Title: Slc2a6 Solute carrier family 2, facilitated glucose transporter member 6, Mus musculus [Q3UDF0]

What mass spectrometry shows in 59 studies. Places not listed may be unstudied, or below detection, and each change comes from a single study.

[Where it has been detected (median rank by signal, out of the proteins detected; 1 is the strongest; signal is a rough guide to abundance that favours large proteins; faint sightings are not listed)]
mast cells; no. 810 of 6600 (1 study)
bone marrow-derived dendritic cells; no. 580 of 3200 (1 study)
C2C12 myotubes; no. 1200 of 5300 (2 studies, 750 to 1700)
peritoneal macrophages; no. 1400 of 6800 (1 study)
peritoneal mast cells; no. 1600 of 4700 (1 study)
blood myeloid cells; no. 2000 of 6000 (1 study)
bone marrow-derived macrophages; no. 2100 of 6200 (6 studies, 970 to 3800)
spinal cord macrophages; no. 2500 of 8400 (1 study)
IMG microglial cells; no. 2600 of 7700 (2 studies, 2500 to 2700)
lung neutrophils; no. 2000 of 4200 (1 study)
hematopoietic progenitor cells; no. 2600 of 6600 (1 study)
J774A.1 cells; no. 2600 of 5900 (1 study)
RAW264.7 cells; no. 2600 of 5700 (2 studies, 2600 to 2700)
MutuDC cells; no. 3100 of 6400 (1 study)
peritoneal exudate cells; no. 2600 of 4700 (1 study)
liver-recruited macrophages; no. 2600 of 4600 (1 study)
Hoxb8-derived neutrophils; no. 2600 of 3900 (1 study)
activated B cells; no. 3700 of 7800 (2 studies, 3100 to 4300)
hippocampal neurons; no. 3600 of 7300 (2 studies, 2600 to 4700)
AML cells; no. 3300 of 5600 (1 study)
bone marrow neutrophils; no. 2900 of 4200 (1 study)
microglia; no. 3200 of 5100 (2 studies, 1900 to 4500)
immortalized macrophages; no. 3200 of 4900 (1 study)
preosteoclasts; no. 3400 of 5600 (1 study)
brain; no. 4200 of 8300 (1 study)
immortalized bone marrow-derived macrophages; no. 3300 of 4800 (2 studies, 3000 to 3500)
BMA3.1A7 cells; no. 3600 of 5500 (1 study)
BV-2 cells; no. 4600 of 8100 (1 study)
Neuro-2a cells; no. 4400 of 7200 (2 studies, 4100 to 4700)
cultured microglia; no. 4400 of 7000 (1 study)
primary neurons; no. 5200 of 9200 (1 study)
bone marrow inflammatory monocytes; no. 4600 of 6700 (1 study)
dorsal root ganglion; no. 5300 of 8800 (2 studies, 5200 to 5500)
CD8+ T cells; no. 5100 of 7500 (2 studies, 4700 to 5400)

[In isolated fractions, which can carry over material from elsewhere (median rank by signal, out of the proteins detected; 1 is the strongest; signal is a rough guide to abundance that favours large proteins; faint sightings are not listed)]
bone marrow, membranes; no. 440 of 8500 (1 study)
bone marrow-derived dendritic cells, phagosomes; no. 400 of 2300 (1 study)

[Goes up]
LPS + IL-4 stimulation vs naive [primary B cells from mouse lymph nodes, activated in culture]: quantified only in LPS + IL-4 (n=3)
rapamycin vs no rapamycin, both with anti-IgM + anti-CD40 + IL-4 [primary B cells from mouse lymph nodes, activated in culture]: 2.4× (n=3)
LPS and IL-4 (24 h) vs naive [CD19+ B cells sorted from lymph nodes of adult C57BL/6 mice]: 21× (n=3)
anti-CD40 (40 h) vs naive [B cells purified from lymph nodes of adult C57BL/6 mice]: 4.7× (n=3)
anti-CD40 + IL-4 (40 h) vs naive [B cells purified from lymph nodes of adult C57BL/6 mice]: 21× (n=3)
anti-IgM (40 h) vs naive [B cells purified from lymph nodes of adult C57BL/6 mice]: 6.6× (n=3)
anti-IgM + anti-CD40 (40 h) vs naive [B cells purified from lymph nodes of adult C57BL/6 mice]: 8× (n=3); this study has 2 more such comparisons
LPS (24 h) vs untreated, wild type [bone marrow-derived macrophages from mice]: 3× (n=3)
LPS (48 h) vs untreated, wild type [bone marrow-derived macrophages from mice]: 2.5× (n=3)
LPS (10 ng/ml, 24 h) vs untreated [bone marrow-derived macrophages differentiated in vitro with M-CSF from C57BL/6J mice]: 2.4× (n=4)
CD3/CD28 activation for 24 h vs non-stimulated, empty vector [primary CD4+ T cells from mice transduced with an empty vector]: 2.9× (n=4)
CD3/CD28 activation for 48 h vs non-stimulated, empty vector [primary CD4+ T cells from mice transduced with an empty vector]: 4.1× (n=4)
day 4 neutrophils vs day 0 progenitors, control cells [neutrophils differentiated from mouse Hoxb8 cells for 4 days vs mouse Hoxb8 cell-derived progenitors, before differentiation]: 6.3× (n=3)
LPS (24 h) vs untreated, in wild type cells [immortalized adult-derived mouse microglial (IMG) cells]: 1.8× (n=3)
LPS (24 h) vs untreated, in Kdm5b knockout cells [immortalized adult-derived mouse microglial (IMG) cells]: 1.6× (n=3)
LPS (12 h) vs untreated [immortalised bone marrow-derived macrophages (iBMDM) from mice, control sgRNA]: 1.6× (n=4)
CDAHFD vs regular chow [liver of mice]: quantified only in CDAHFD (n=6)
IgE and IL-4 vs untreated [cultured primary mouse mast cells]: 1.6× (n=4)
CpG vs mock [MutuDC dendritic cell line from mouse]: 1.9× (n=3)
ERK inhibitor (24 h) vs DMSO [primary myoblasts isolated from mouse gastrocnemius muscle and expanded in culture]: quantified only in ERK inhibitor (n=3)
4 weeks vs 1 week of age [spleen of C57BL/6J mice]: quantified only in 4 weeks (n=10)
fluvastatin pre-treatment vs none, both LPS + IL-4 in normal medium [splenic B cells from adult C57BL/6J mice]: 1.8× (n=4)

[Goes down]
TLR9 ligand added vs none, in wild-type B cells stimulated with anti-IgM and anti-CD40 [splenic CD23+ B cells from mice, purified and stimulated in vitro]: 1.4× (n=4)
TLR9 ligand added vs none, in Rock1 knockout B cells stimulated with anti-IgM and anti-CD40 [splenic CD23+ B cells from mice, purified and stimulated in vitro]: 1.4× (n=4)
T-cadherin siRNA vs control siRNA [C2C12 mouse myotubes]: 2.3× (n=4)
Pam3CSK4 priming then transfected lipid IVa vs untreated [immortalized bone-marrow-derived macrophages from mice]: 2.1× (n=3)
cold (5 °C) vs thermoneutral (30 °C), 3 weeks [subcutaneous white adipose tissue of male C57BL/6J mice]: quantified only in sWAT thermoneutral (n=5)

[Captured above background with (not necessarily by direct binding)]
APEX2-CDK3 proximity labeling vs control AAV [biotin-phenol proximity-labeled streptavidin pull-downs from AAV-infected primary mouse cortical neurons]: quantified only in APEX2-CDK3 (n=3)
LysoTag lysosome IP vs mock IP, wild-type VPS35 [anti-HA pull-downs from immortalized mouse embryonic fibroblasts]: quantified only in WT lysosome IP (n=6)
LysoTag lysosome IP vs mock IP, VPS35 D620N [anti-HA pull-downs from immortalized mouse embryonic fibroblasts]: quantified only in D620N lysosome IP (n=6)
LysoTag lysosome IP vs mock IP [anti-HA pull-downs from homozygous VPS35 D620N knock-in mouse embryonic fibroblasts]: 7.2× (n=6)
HRP-coated E. coli phagosome labeling vs unlabeled E. coli control [phagosome lumen proximity-labeling pull-downs from immortalized mouse bone marrow-derived macrophages]: quantified only in HRP E. coli (n=3)
TMEM192-3xHA anti-HA LysoIP vs untagged background, cells without human APOE [anti-HA lysosome immunoprecipitates from mouse Neuro-2a neuroblastoma cells]: 140× (n=3)
TMEM192-3xHA anti-HA LysoIP vs untagged background, cells expressing human APOE3 [anti-HA lysosome immunoprecipitates from mouse Neuro-2a neuroblastoma cells]: 110× (n=3)
TMEM192-3xHA anti-HA LysoIP vs untagged background, cells expressing human APOE4 [anti-HA lysosome immunoprecipitates from mouse Neuro-2a neuroblastoma cells]: 11000× (n=3)
p3xFlag-HMGB1 pull-down vs non-tagged HMGB1 control, both LPS-treated [anti-FLAG pull-downs from culture supernatant of mouse SIM-A9 microglial cells with doxycycline-induced HMGB1 expression]: 4.5× (n=3)

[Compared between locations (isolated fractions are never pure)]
sorted mast cells vs total peritoneal exudate cells [Mus musculus]: 3.5× higher (n=6)